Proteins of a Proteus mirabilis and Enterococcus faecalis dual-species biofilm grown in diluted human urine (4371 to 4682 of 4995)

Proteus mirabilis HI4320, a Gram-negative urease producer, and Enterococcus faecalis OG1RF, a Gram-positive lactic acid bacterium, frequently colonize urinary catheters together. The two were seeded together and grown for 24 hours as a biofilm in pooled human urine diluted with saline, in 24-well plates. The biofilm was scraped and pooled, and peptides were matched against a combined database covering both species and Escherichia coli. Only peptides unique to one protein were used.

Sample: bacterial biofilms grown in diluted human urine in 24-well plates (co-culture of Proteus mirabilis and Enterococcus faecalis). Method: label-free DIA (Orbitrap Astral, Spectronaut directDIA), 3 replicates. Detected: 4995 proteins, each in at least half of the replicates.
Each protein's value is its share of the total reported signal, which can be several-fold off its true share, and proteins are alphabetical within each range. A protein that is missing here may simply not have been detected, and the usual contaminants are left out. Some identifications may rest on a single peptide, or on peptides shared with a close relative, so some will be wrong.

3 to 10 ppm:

| id | protein | matched species |
| --- | --- | --- |
| arnF | Probable 4-amino-4-deoxy-L-arabinose-phosphoundecaprenol flippase subunit ArnF | Proteus mirabilis |
| caiB | L-carnitine CoA-transferase | Proteus mirabilis |
| EF_0922 | UPF0324 membrane protein EF_0922 | Enterococcus faecalis |
| mdtC | Multidrug resistance protein MdtC | Proteus mirabilis |
| rlmN | Probable dual-specificity RNA methyltransferase RlmN | Enterococcus faecalis |
| sfsA | Sugar fermentation stimulation protein homolog | Proteus mirabilis |
| ureA | Urease subunit gamma | Proteus mirabilis |
| WP_000012936.1 | ornithine carbamoyltransferase |  |
| WP_000018588.1 | phenylalanine--tRNA ligase subunit alpha |  |
| WP_000031415.1 | YqjD family protein |  |
| WP_000042538.1 | excinuclease ABC subunit UvrB |  |
| WP_000049378.1 | 30S ribosomal protein S12 methylthiotransferase RimO |  |
| WP_000055909.1 | metalloprotease TldD |  |
| WP_000059111.1 | chromosomal replication initiator protein DnaA |  |
| WP_000068457.1 | dihydroneopterin triphosphate 2'-epimerase |  |
| WP_000071137.1 | phosphoglucosamine mutase |  |
| WP_000071884.1 | 4'-phosphopantetheinyl transferase superfamily protein |  |
| WP_000072187.1 | aga operon transcriptional regulator AgaR |  |
| WP_000074795.1 | transcriptional regulator NanR |  |
| WP_000077767.1 | enterobactin non-ribosomal peptide synthetase EntF |  |
| WP_000077879.1 | catalase HPII |  |
| WP_000079699.1 | FliC/FljB family flagellin |  |
| WP_000107380.1 | Ni/Fe-hydrogenase large subunit |  |
| WP_000108624.1 | 3-mercaptopyruvate sulfurtransferase |  |
| WP_000114254.1 | sugar-phosphatase YbiV |  |
| WP_000117881.1 | asparagine--tRNA ligase |  |
| WP_000123197.1 | ribonuclease G |  |
| WP_000132231.1 | nicotinamide-nucleotide amidase |  |
| WP_000135058.1 | DNA-directed RNA polymerase subunit omega |  |
| WP_000139091.1 | uroporphyrinogen-III C-methyltransferase |  |
| WP_000148581.1 | aspartate carbamoyltransferase regulatory subunit |  |
| WP_000149544.1 | DUF1317 domain-containing protein |  |
| WP_000160795.1 | glutathione-disulfide reductase |  |
| WP_000168305.1 | single-stranded DNA-binding protein SSB1 |  |
| WP_000178456.1 | ribosome-associated translation inhibitor RaiA |  |
| WP_000189578.1 | esterase FrsA |  |
| WP_000189743.1 | ribose-5-phosphate isomerase RpiA |  |
| WP_000191503.1 | galactose-1-phosphate uridylyltransferase |  |
| WP_000209353.1 | glycyl radical protein |  |
| WP_000210739.1 | 3-hydroxyacyl-ACP dehydratase FabZ |  |
| WP_000216560.1 | prophage tail fiber N-terminal domain-containing protein |  |
| WP_000235524.1 | quinone oxidoreductase |  |
| WP_000246882.1 | 30S ribosomal protein S2 |  |
| WP_000288132.1 | beta-ketoacyl-ACP synthase III |  |
| WP_000290576.1 | Slp family lipoprotein YeaY |  |
| WP_000332036.1 | class Ia ribonucleoside-diphosphate reductase subunit beta |  |
| WP_000337076.1 | asparagine synthase B |  |
| WP_000343172.1 | cell division protein DamX |  |
| WP_000345349.1 | PTS ascorbate transporter subunit IIC |  |
| WP_000351450.1 | oxygen-insensitive NAD(P)H nitroreductase |  |
| WP_000358960.1 | 50S ribosomal protein L18 |  |
| WP_000375944.1 | glucan biosynthesis protein OpgD |  |
| WP_000437242.1 | PFL_4669 family integrating conjugative element protein |  |
| WP_000447529.1 | 50S ribosomal protein L22 |  |
| WP_000462776.1 | cell division protein FtsZ |  |
| WP_000478680.1 | aminodeoxychorismate lyase |  |
| WP_000537432.1 | thioredoxin-disulfide reductase |  |
| WP_000553451.1 | inositol-1-monophosphatase |  |
| WP_000558456.1 |  |  |
| WP_000559273.1 | YciK family oxidoreductase |  |
| WP_000587933.1 | alpha/beta hydrolase YcfP |  |
| WP_000597201.1 | outer membrane lipoprotein SlyB |  |
| WP_000622418.1 | ribosome recycling factor |  |
| WP_000625658.1 | cell division protein FtsL |  |
| WP_000653952.1 | DNA-directed RNA polymerase subunit beta' |  |
| WP_000654598.1 | bifunctional biotin--[acetyl-CoA-carboxylase] ligase/biotin operon repressor BirA |  |
| WP_000671574.1 | inosine/guanosine kinase |  |
| WP_000675504.1 | bacterioferritin |  |
| WP_000678402.1 | ATP-dependent DNA helicase RecG |  |
| WP_000679501.1 | DeoR/GlpR family DNA-binding transcription regulator |  |
| WP_000695389.1 | maltose/maltodextrin ABC transporter substrate-binding protein MalE |  |
| WP_000702529.1 | nitrate reductase subunit beta |  |
| WP_000702647.1 | nitrate reductase subunit beta |  |
| WP_000710769.1 | 50S ribosomal protein L31 |  |
| WP_000712252.1 | serine protease inhibitor ecotin |  |
| WP_000719791.1 | isoprenoid biosynthesis glyoxalase ElbB |  |
| WP_000737290.1 | porin OmpD |  |
| WP_000751634.1 | S-adenosyl-l-methionine hydroxide adenosyltransferase family protein |  |
| WP_000753936.1 | serine endoprotease DegP |  |
| WP_000759310.1 | spermidine/putrescine ABC transporter substrate-binding protein PotD |  |
| WP_000765756.1 | glutathione transferase GstA |  |
| WP_000767329.1 | bifunctional riboflavin kinase/FAD synthetase |  |
| WP_000776104.1 | 23S rRNA (pseudouridine(1915)-N(3))-methyltransferase RlmH |  |
| WP_000781042.1 | threonine synthase |  |
| WP_000798871.1 | radiation resistance protein YbgI |  |
| WP_000803580.1 | sn-glycerol-3-phosphate ABC transporter substrate-binding protein UgpB |  |
| WP_000818414.1 | polyamine aminopropyltransferase |  |
| WP_000827407.1 | ribonuclease E |  |
| WP_000829570.1 | colibactin polyketide synthase ClbI |  |
| WP_000833175.1 | hypothetical protein |  |
| WP_000843866.1 | glutamine ABC transporter substrate-binding protein GlnH |  |
| WP_000855032.1 |  |  |
| WP_000869018.1 | 3-dehydro-L-gulonate 2-dehydrogenase |  |
| WP_000905780.1 | preprotein translocase subunit SecA |  |
| WP_000934214.1 | alpha,alpha-trehalase |  |
| WP_000942350.1 | 2,3-diphosphoglycerate-dependent phosphoglycerate mutase GpmB |  |
| WP_000986622.1 | alpha-galactosidase |  |
| WP_000997423.1 | tRNA/rRNA methyltransferase |  |
| WP_000998695.1 | gluconate 5-dehydrogenase |  |
| WP_001015709.1 | NIS family aerobactin synthetase IucC |  |
| WP_001019882.1 | protein kinase YeaG |  |
| WP_001036964.1 | galactose/glucose ABC transporter substrate-binding protein MglB |  |
| WP_001061917.1 | response regulator transcription factor RcsB |  |
| WP_001082836.1 | beta-galactosidase subunit alpha |  |
| WP_001086546.1 | bifunctional 23S rRNA (guanine(2069)-N(7))-methyltransferase RlmK/23S rRNA (guanine(2445)-N(2))-methyltransferase RlmL |  |
| WP_001107167.1 | histidine--tRNA ligase |  |
| WP_001114006.1 | endonuclease VIII |  |
| WP_001120806.1 | Si-specific NAD(P)(+) transhydrogenase |  |
| WP_001125431.1 | type II toxin-antitoxin system serine/threonine protein kinase toxin HipA |  |
| WP_001131236.1 | glycine betaine ABC transporter substrate-binding protein OsmF |  |
| WP_001139613.1 | GTP cyclohydrolase I FolE |  |
| WP_001143120.1 | YccJ family protein |  |
| WP_001146503.1 | D-xylose ABC transporter ATP-binding protein |  |
| WP_001148484.1 | MDR family oxidoreductase |  |
| WP_001153132.1 | mechanosensitive ion channel YbdG |  |
| WP_001157896.1 | leucine--tRNA ligase |  |
| WP_001162189.1 | metalloprotease PmbA |  |
| WP_001172293.1 | aldo/keto reductase |  |
| WP_001176599.1 | ribosome hibernation promoting factor |  |
| WP_001177034.1 | outer membrane protein assembly factor BamB |  |
| WP_001185734.1 | copper homeostasis protein CutC |  |
| WP_001192298.1 | cell division protein ZapE |  |
| WP_001197423.1 | L-idonate 5-dehydrogenase |  |
| WP_001199807.1 | 1-deoxyxylulose-5-phosphate synthase YajO |  |
| WP_001199974.1 | 7-carboxy-7-deazaguanine synthase QueE |  |
| WP_001201849.1 | omptin family outer membrane protease OmpT |  |
| WP_001212613.1 |  |  |
| WP_001219315.1 | fructokinase |  |
| WP_001235263.1 | succinate dehydrogenase iron-sulfur subunit SdhB |  |
| WP_001235780.1 | DNA topoisomerase III |  |
| WP_001264710.1 | bifunctional aspartate kinase/homoserine dehydrogenase I |  |
| WP_001265443.1 | UDP-glucose 4-epimerase GalE |  |
| WP_001266908.1 | D-amino acid dehydrogenase |  |
| WP_001276309.1 | protein deglycase YajL |  |
| WP_001277797.1 | succinyl-diaminopimelate desuccinylase |  |
| WP_001288856.1 | chromosome partition protein MukF |  |
| WP_001289179.1 | aspartate-semialdehyde dehydrogenase |  |
| WP_001290321.1 | lysine-sensitive aspartokinase 3 |  |
| WP_001295343.1 | outer membrane lipoprotein chaperone LolA |  |
| WP_001295500.1 | protein YebF |  |
| WP_001295547.1 | PTS N-acetylgalactosamine transporter subunit IIB |  |
| WP_001295883.1 | peptidoglycan-associated lipoprotein Pal |  |
| WP_001296284.1 | GDP-mannose pyrophosphatase NudK |  |
| WP_001296510.1 | cellulose biosynthesis cyclic di-GMP-binding regulatory protein BcsB |  |
| WP_001296518.1 | D-xylose ABC transporter substrate-binding protein |  |
| WP_001296667.1 | lysine decarboxylase CadA |  |
| WP_001297612.1 | two component system sensor histidine kinase QseE/GlrK |  |
| WP_001298208.1 | peptidoglycan glycosyltransferase/peptidoglycan DD-transpeptidase MrcA |  |
| WP_001298221.1 | 6-phosphofructokinase II |  |
| WP_001298422.1 | sigma E protease regulator RseP |  |
| WP_001298588.1 | serine endoprotease DegQ |  |
| WP_001303675.1 | 2-hydroxy-3-oxopropionate reductase |  |
| WP_001305244.1 | CDP-diacylglycerol--serine O-phosphatidyltransferase |  |
| WP_001305291.1 | exodeoxyribonuclease V subunit beta |  |
| WP_001350137.1 | 6-phospho-beta-glucosidase BglA |  |
| WP_001363023.1 | formate-dependent uric acid utilization protein YgfT |  |
| WP_001443207.1 | S/F1C fimbrial usher SfaF/FocD |  |
| WP_002354793.1 | sigma 54-interacting transcriptional regulator |  |
| WP_002355015.1 | thioredoxin family protein |  |
| WP_002355251.1 | MFS transporter |  |
| WP_002355545.1 | DUF421 domain-containing protein |  |
| WP_002356348.1 | helix-turn-helix domain-containing protein |  |
| WP_002356360.1 | thiaminase II |  |
| WP_002356487.1 | RluA family pseudouridine synthase |  |
| WP_002357118.1 | hypothetical protein |  |
| WP_002357425.1 | phosphate ABC transporter substrate-binding protein PstS family protein |  |
| WP_002357506.1 | ethanolamine ammonia-lyase subunit EutB |  |
| WP_002357549.1 | catalase |  |
| WP_002357896.1 | endonuclease/exonuclease/phosphatase family protein |  |
| WP_002360383.1 | hypothetical protein |  |
| WP_002364834.1 | type II CRISPR-associated endonuclease Cas1 |  |
| WP_002365444.1 | XRE family transcriptional regulator |  |
| WP_002365637.1 | PTS sugar transporter subunit IIA |  |
| WP_002367576.1 | metal ABC transporter substrate-binding protein |  |
| WP_002378063.1 | KDGP aldolase family protein |  |
| WP_002378405.1 | 5-(carboxyamino)imidazole ribonucleotide mutase |  |
| WP_002380412.1 |  |  |
| WP_002381773.1 | Bax inhibitor-1/YccA family protein |  |
| WP_002381915.1 | segregation/condensation protein A |  |
| WP_002383026.1 | DUF1622 domain-containing protein |  |
| WP_002385843.1 | PTS transporter subunit EIIC |  |
| WP_002386999.1 | cation diffusion facilitator family transporter |  |
| WP_002392336.1 | membrane protein |  |
| WP_002397428.1 | helix-turn-helix domain-containing protein |  |
| WP_002407785.1 |  |  |
| WP_002408854.1 | LysR family transcriptional regulator |  |
| WP_002413279.1 |  |  |
| WP_002413288.1 |  |  |
| WP_002413398.1 |  |  |
| WP_002413653.1 |  |  |
| WP_002413721.1 |  |  |
| WP_002413762.1 |  |  |
| WP_002413830.1 |  |  |
| WP_002414008.1 |  |  |
| WP_004242940.1 | LysR family transcriptional regulator |  |
| WP_004242963.1 | molecular chaperone |  |
| WP_004243022.1 | electron transport complex subunit RsxD |  |
| WP_004243024.1 | electron transport complex subunit E |  |
| WP_004243229.1 | oligopeptide ABC transporter permease OppC |  |
| WP_004243238.1 | ABC transporter permease |  |
| WP_004243446.1 | MdtB/MuxB family multidrug efflux RND transporter permease subunit |  |
| WP_004243510.1 | flagellar motor switch protein FliG |  |
| WP_004243552.1 | chemotaxis response regulator protein-glutamate methylesterase |  |
| WP_004243712.1 | terminus macrodomain insulation protein YfbV |  |
| WP_004244029.1 | single-stranded-DNA-specific exonuclease RecJ |  |
| WP_004244143.1 | DNA-binding protein |  |
| WP_004244256.1 | mechanosensitive ion channel family protein |  |
| WP_004244293.1 | phosphatidate cytidylyltransferase |  |
| WP_004244322.1 | fimbrial protein |  |
| WP_004244336.1 | beta-glucoside-specific PTS transporter subunit IIABC |  |
| WP_004244408.1 | helix-turn-helix transcriptional regulator |  |
| WP_004244473.1 | GTP 3',8-cyclase MoaA |  |
| WP_004244914.1 | carboxymuconolactone decarboxylase family protein |  |
| WP_004245145.1 | ACP phosphodiesterase |  |
| WP_004245174.1 | selenium metabolism membrane protein YedE/FdhT |  |
| WP_004245414.1 | hydrogenase maturation factor HybG |  |
| WP_004245619.1 | sugar kinase |  |
| WP_004245628.1 | sigma-54 dependent transcriptional regulator |  |
| WP_004245652.1 | ribosomal protein S18-alanine N-acetyltransferase |  |
| WP_004245657.1 | DUF1435 family protein |  |
| WP_004245830.1 | EscU/YscU/HrcU family type III secretion system export apparatus switch protein |  |
| WP_004245852.1 | DoxX family protein |  |
| WP_004245872.1 | FidL-like protein |  |
| WP_004246518.1 | metallophosphoesterase |  |
| WP_004246525.1 | nitrilase family protein |  |
| WP_004246707.1 | helix-turn-helix transcriptional regulator |  |
| WP_004246725.1 | Ail/Lom family outer membrane beta-barrel protein |  |
| WP_004246731.1 | ABC transporter ATP-binding protein |  |
| WP_004246773.1 | phosphopantetheine-binding protein |  |
| WP_004246847.1 | HAMP domain-containing protein |  |
| WP_004246894.1 | sulfurtransferase complex subunit TusB |  |
| WP_004247020.1 | alpha/beta hydrolase |  |
| WP_004247224.1 | outer membrane protein OmpK |  |
| WP_004247575.1 | tRNA dihydrouridine(16) synthase DusC |  |
| WP_004247678.1 | PDDEXK nuclease domain-containing protein |  |
| WP_004247964.1 | DUF1778 domain-containing protein |  |
| WP_004247967.1 | C4-dicarboxylic acid transporter DauA |  |
| WP_004248022.1 | DmsC/YnfH family molybdoenzyme membrane anchor subunit |  |
| WP_004248123.1 |  |  |
| WP_004248209.1 | fimbrial protein |  |
| WP_004248238.1 | DUF1315 family protein |  |
| WP_004248329.1 | flagellar protein export ATPase FliI |  |
| WP_004248424.1 | sulfate/thiosulfate ABC transporter ATP-binding protein CysA |  |
| WP_004248877.1 | DUF1145 family protein |  |
| WP_004249427.1 | DksA/TraR family C4-type zinc finger protein |  |
| WP_004249454.1 | bestrophin family ion channel |  |
| WP_004251833.1 | two-component system sensor histidine kinase PhoQ |  |
| WP_004252426.1 | beta-phosphoglucomutase |  |
| WP_004252657.1 | ABC transporter ATP-binding protein/permease |  |
| WP_004252674.1 | monofunctional biosynthetic peptidoglycan transglycosylase |  |
| WP_006536548.1 | hypothetical protein |  |
| WP_011076488.1 | UDP-4-amino-4-deoxy-L-arabinose aminotransferase |  |
| WP_012367491.1 |  |  |
| WP_012367540.1 |  |  |
| WP_012367546.1 |  |  |
| WP_012367630.1 | hypothetical protein |  |
| WP_012367668.1 | LysR family transcriptional regulator |  |
| WP_012367718.1 |  |  |
| WP_012367722.1 |  |  |
| WP_012367729.1 |  |  |
| WP_012367733.1 | hypothetical protein |  |
| WP_012367756.1 |  |  |
| WP_012367810.1 |  |  |
| WP_012367815.1 | lipase family protein |  |
| WP_012367825.1 |  |  |
| WP_012367857.1 |  |  |
| WP_012367858.1 |  |  |
| WP_012367907.1 | AEC family transporter |  |
| WP_012367916.1 |  |  |
| WP_012367923.1 |  |  |
| WP_012367954.1 |  |  |
| WP_012367961.1 |  |  |
| WP_012368021.1 | AAA family ATPase |  |
| WP_012368064.1 |  |  |
| WP_012368081.1 | DMSO/selenate family reductase complex A subunit |  |
| WP_012368125.1 |  |  |
| WP_012368145.1 |  |  |
| WP_012368162.1 | hypothetical protein |  |
| WP_012368258.1 | chondroitinase family polysaccharide lyase |  |
| WP_012368370.1 | hypothetical protein |  |
| WP_012368372.1 | hypothetical protein |  |
| WP_012368383.1 |  |  |
| WP_012368387.1 | hypothetical protein |  |
| WP_012368450.1 | MFS transporter |  |
| WP_012368452.1 |  |  |
| WP_012368468.1 |  |  |
| WP_012368497.1 |  |  |
| WP_012368581.1 |  |  |
| WP_012368585.1 |  |  |
| WP_012368610.1 | TIGR03364 family FAD-dependent oxidoreductase |  |
| WP_012368640.1 | rRNA adenine N-6-methyltransferase family protein |  |
| WP_012368735.1 | ABC transporter permease |  |
| WP_012368745.1 | pirin family protein |  |
| WP_012368747.1 | integrase arm-type DNA-binding domain-containing protein |  |
| WP_012368754.1 | hypothetical protein |  |
| WP_012368761.1 | DUF932 domain-containing protein |  |
| WP_012368775.1 |  |  |
| WP_012368790.1 |  |  |
| WP_012368807.1 | nitrate/nitrite two-component system sensor histidine kinase NarX |  |
| WP_012368850.1 | DoxX family protein |  |
| WP_012368855.1 | FecR domain-containing protein |  |
| WP_014525022.1 |  |  |
| WP_014525034.1 |  |  |
| WP_016265865.1 | ferric aerobactin receptor IutA |  |
| WP_036976749.1 | HK97-gp10 family putative phage morphogenesis protein |  |
| WP_041707082.1 |  |  |
| WP_041707094.1 | filamentous hemagglutinin N-terminal domain-containing protein |  |
| WP_159048551.1 |  |  |
| WP_170838183.1 |  |  |
| WP_223232014.1 | iron ABC transporter permease |  |
| WP_223304308.1 | TonB family protein |  |
| WP_232504905.1 |  |  |